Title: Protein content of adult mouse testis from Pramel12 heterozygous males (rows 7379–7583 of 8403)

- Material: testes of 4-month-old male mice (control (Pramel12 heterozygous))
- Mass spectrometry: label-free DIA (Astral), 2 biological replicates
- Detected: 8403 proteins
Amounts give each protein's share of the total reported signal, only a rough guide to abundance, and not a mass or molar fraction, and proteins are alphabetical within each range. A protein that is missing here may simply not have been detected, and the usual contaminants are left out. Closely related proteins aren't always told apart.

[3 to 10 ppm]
- Acot11
- Agbl4
- Akt3
- Angptl2
- Ankrd27
- Ankrd44
- Ap3s2
- Arhgap10
- Armcx2
- Atat1
- Azin2
- Bloc1s6
- Blzf1
- C1qa
- C2cd3
- CA021_MOUSE
- Card19
- Casq2
- Cav2
- CC020_MOUSE
- CC033_MOUSE
- Ccdc38
- Ccdc85c
- Ccdc88c
- Cdk10
- Cdk17
- Cdkal1
- Cenpu
- Cep63
- Cep70
- Cfap141
- Cfap221
- Cfap96
- Chaf1b
- Chd8
- Chtf18
- Cimap3
- Clic5
- CP096_MOUSE
- Cradd
- Csnk1g3
- Ctnnal1
- Ctso
- Cttnbp2nl
- Cyld
- Cyria
- Ddx56
- Dennd5a
- Dhrsx
- Dock3
- Dph7
- Dtnbp1
- Dus2
- Dusp23
- Ehmt1
- Elp6
- Emilin2
- Eml3
- F13b
- Fem1aa
- Fkbp7
- Fktn
- Gemin7
- Gemin8
- Gmcl1
- Gmip
- Gon4l
- Gorab
- Gramd2b
- Homez
- Hormad2
- Hsd11b1
- Igfals
- Igtp
- Ikbip
- Ikzf5
- Ing3
- Jarid2
- Kansl3
- Kif1a
- Kif22
- Klhdc2
- Kmt2d
- KV2A6_MOUSE
- Lama5
- Lrguk
- Lrmda
- Lrrfip1
- Lto1
- Lysmd2
- Mageb16
- Map3k20
- Mbd3l1
- Mcoln1
- Mcu
- Mgat5
- Micall1
- Mipol1
- Mlf2
- Mlkl
- Mmachc
- Mpp7
- Mpv17
- Mrpl33
- Mul1
- Nab1
- Nek2
- Nek3
- Nifk
- Nlrp4c
- Nr5a1
- Nrp1
- Nsd2
- Nsmaf
- Nsun5
- Ofd1
- Pacsin3
- Paqr3
- Pard3b
- Parp12
- Parp14
- Paxip1
- Pcmtd1
- Pcmtd2
- Pet117
- Pgbd5
- Pign
- Pla2g10
- Plcd4
- Pmf1
- Pmm1
- Polk
- Postn
- Prkd1
- Prpf18
- Pter
- Ptpn7
- R3hdm4
- Rab40c
- Rab9b
- Rbm47
- Rc3h1
- Rffl
- Ric1
- Rigi
- Ripor1
- Rmi1
- Rnf141
- Rnf31
- Rrm2
- Rsrp1
- Sav1
- Sft2d2
- Sgo2a
- Sh2b3
- Sh3d19
- Shcbp1
- Slc66a3
- Slx9
- Smad1
- Smad3
- Smyd2
- Sos2
- Sox5
- Ssbp3
- St3gal6
- Stard9
- Stk16
- Ston1
- Tada1
- Tctn1
- Tefm
- Tepsin
- Tex9
- Tfdp1
- Tgfb3
- Tjap1
- Tmco6
- Tmem106b
- Tmem201
- Tor2a
- Trabd
- Trim14
- Trmt44
- Tsen34
- Tspyl1
- Tsx
- Ttc41
- Tubgcp5
- Tulp3
- Txndc16
- Ubn2
- Usp45
- Uxt
- Vps54
- Vti1a
- Vwa5b1
- Wrap53
- Yju2
- Yy1
- Zbed3
- Zc3h8
- Zdhhc17
- Zmym3
- Zscan21